SusD homolog (BT_1762), Bacteroides thetaiotaomicron

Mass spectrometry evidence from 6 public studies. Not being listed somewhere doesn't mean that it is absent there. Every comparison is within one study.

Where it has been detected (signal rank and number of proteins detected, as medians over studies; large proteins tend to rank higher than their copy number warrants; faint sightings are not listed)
cultured cells: #390 of 1900 (4 studies, 75 to 1200)
cultured cells (Bacteroides thetaiotaomicron with Agathobacter rectalis): #810 of 2000 (1 study)

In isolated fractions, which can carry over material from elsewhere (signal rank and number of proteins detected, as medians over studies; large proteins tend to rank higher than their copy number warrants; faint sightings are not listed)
cultured cells, outer membrane vesicles: #2 of 760 (1 study)
cultured cells, membranes: #33 of 3200 (1 study)

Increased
soy protein vs glucose as sole carbon source [Bacteroides thetaiotaomicron VPI-5482 cultures in minimal medium]: 1.9x (n=3)
ppGpp0 in rokA deletion vs rokA deletion alone [whole cells of Bacteroides thetaiotaomicron VPI-5482]: 1.8x (n=5)
rokA deletion in ppGpp0 background vs ppGpp0 alone [whole cells of Bacteroides thetaiotaomicron VPI-5482]: 3.4x (n=6)

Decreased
egg-white protein vs glucose as sole carbon source [Bacteroides thetaiotaomicron VPI-5482 cultures in minimal medium]: 2.6x (n=3)
mucin vs glucose as sole carbon source [Bacteroides thetaiotaomicron VPI-5482 cultures in minimal medium]: 5.1x (n=3)
co-culture with Agathobacter rectalis vs mono-culture [Bacteroides thetaiotaomicron grown anaerobically in mGAM medium]: 2.9x (n=4)
BT1221 (G6PDH) deletion vs wild type [whole cells of Bacteroides thetaiotaomicron VPI-5482]: 2.2x (n=6)
rokA (glucokinase) deletion vs wild type [whole cells of Bacteroides thetaiotaomicron VPI-5482]: 3.7x (n=5)